## Mus musculus Slamf6 SLAM family member 6

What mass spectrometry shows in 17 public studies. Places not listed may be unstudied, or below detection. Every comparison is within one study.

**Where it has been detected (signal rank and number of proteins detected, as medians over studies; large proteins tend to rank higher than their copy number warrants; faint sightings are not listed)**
- bone marrow pro/pre-B cells [#2400 of 4200 (1 study)]
- marginal zone B cells [#3000 of 4900 (1 study)]
- splenic marginal zone B cells [#3000 of 4900 (1 study)]
- CD8+ T cells [#3900 of 6500 (1 study)]
- CD4+ T cells [#4200 of 7400 (3 studies, 3800 to 4500)]
- B cells [#3900 of 6000 (1 study)]
- lymph node T cells [#4200 of 7000 (1 study)]
- spleen B cells [#4000 of 5900 (2 studies, 3500 to 4400)]
- spleen [#4400 of 6800 (2 studies, 3300 to 5400)]
- MutuDC cells [#4400 of 6400 (1 study)]

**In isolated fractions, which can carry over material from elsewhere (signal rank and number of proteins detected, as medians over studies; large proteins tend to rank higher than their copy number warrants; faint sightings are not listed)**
- T-cell blasts, T-cell immunological synaptosomes [#480 of 3300 (1 study)]
- T-cell blasts, exosomes [#700 of 3100 (1 study)]

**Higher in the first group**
- primary B cells from mouse lymph nodes, activated in culture; LPS + IL-4 stimulation vs naive: 3.6× (n=3)
- CD19+ B cells sorted from lymph nodes of adult C57BL/6 mice; LPS and IL-4 (24 h) vs naive: 2.8× (n=3)
- splenic CD23+ B cells from mice, purified and stimulated in vitro; TLR9 ligand added vs none, in Rock1 knockout B cells stimulated with anti-IgM and anti-CD40: 1.4× (n=4)
- B cells purified from lymph nodes of adult C57BL/6 mice; anti-CD40 (40 h) vs naive: 2.3× (n=3)
- B cells purified from lymph nodes of adult C57BL/6 mice; anti-CD40 + IL-4 (40 h) vs naive: 2.4× (n=3)
- spleen of C57BL/6J mice; 4 weeks vs 1 week of age: 3.5× (n=10)

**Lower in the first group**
- primary B cells from mouse lymph nodes; activated vs naive: 2.3× (n=3)
- membrane fraction of bone marrow cells from INR leukemic mice cultured ex vivo; methyl beta-cyclodextrin (24 h) vs vehicle: 2× (n=3)
- sorted CD45-intermediate B220-intermediate IgM-negative pro- and pre-B cell precursors from bone marrow of mice; leukemia with heterozygous mutant IL7R vs control pro/pre-B cells: 1.7× (n=3)
- primary CD4+ T cells from mice transduced with an empty vector; CD3/CD28 activation for 24 h vs non-stimulated, empty vector: 1.8× (n=4)
- primary CD4+ T cells from mice transduced with an empty vector; CD3/CD28 activation for 48 h vs non-stimulated, empty vector: 2.5× (n=4)

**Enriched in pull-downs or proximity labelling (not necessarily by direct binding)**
- streptavidin pull-downs of biotin-tagged proteins from OT-1 CD8+ T cells on DNA tension probe surfaces presenting pMHC N4; lock-HRP conjugate vs unlinked lock and HRP mixture, on pMHC N4 probes: 3.6× (n=3)

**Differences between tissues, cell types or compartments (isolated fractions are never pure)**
- Mus musculus T-cell blasts; TIS vs parental cell lysate: 210× higher (n=3)
- Mus musculus T-cell blasts; exosomes vs parental cell lysate: 170× higher (n=3)
- Mus musculus T-cell blasts; TIS vs parental cell lysate: 100× higher (n=3)
- Mus musculus T-cell blasts; exosomes vs parental cell lysate: 62× higher (n=3)

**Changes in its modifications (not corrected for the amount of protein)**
- Y319 phosphorylation (Q9ET39): short-term expanded primary CD4+ T cells from mouse lymph nodes and spleen; TCR stimulation (15 s) vs unstimulated: 3× lower (n=3)
- Y319 phosphorylation (Q9ET39): short-term expanded primary CD4+ T cells from mouse lymph nodes and spleen; TCR stimulation (120 s) vs unstimulated: 2.2× lower (n=3)